Dynein light chain (Tb11.0845), Trypanosoma brucei

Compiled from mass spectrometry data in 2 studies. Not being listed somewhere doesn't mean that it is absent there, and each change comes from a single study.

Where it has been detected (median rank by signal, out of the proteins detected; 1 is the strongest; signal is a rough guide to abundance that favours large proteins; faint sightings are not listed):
  bloodstream-form parasites (Trypanosoma brucei brucei with Mus musculus); no. 1100 of 5300 (1 study)

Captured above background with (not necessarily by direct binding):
  YFP-BDF3 pull-down vs untagged control — anti-GFP pull-downs from Trypanosoma brucei bloodstream-form cells — 140-fold (n=3)
  YFP-BDF5 pull-down vs untagged control — anti-GFP pull-downs from Trypanosoma brucei bloodstream-form cells — 110-fold (n=3)